Dusk versus dawn reversed-phase metabolites in North Pacific Subtropical Gyre surface plankton

Particulate material from 15 m depth in the open North Pacific Subtropical Gyre was collected on 0.2 µm filters every four hours over eight days, capturing the natural microbial community. Metabolites were extracted and measured by targeted reversed-phase LC-MS. This comparison sets samples taken at 18:00, after a full day of photosynthesis, against those taken at 06:00, after the night.

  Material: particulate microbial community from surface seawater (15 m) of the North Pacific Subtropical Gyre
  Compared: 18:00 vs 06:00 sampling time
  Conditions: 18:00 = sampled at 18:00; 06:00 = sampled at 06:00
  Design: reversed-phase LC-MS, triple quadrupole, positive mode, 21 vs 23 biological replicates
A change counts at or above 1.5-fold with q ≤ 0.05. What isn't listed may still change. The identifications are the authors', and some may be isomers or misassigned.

Of 24 compounds tested, 1 was higher and 1 lower in “18:00” than in “06:00”.

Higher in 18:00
  S-Adenosylhomocysteine; 1.6-fold, 19/21 agree, q=0.02

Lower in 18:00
  Vanillic acid; 2.3-fold, 18/21 agree, q=0.04

S-adenosylhomocysteine, the by-product left when S-adenosylmethionine donates a methyl group, is higher at dusk. This fits greater methylation activity during the day. Vanillic acid, a phenolic acid, shows the opposite direction.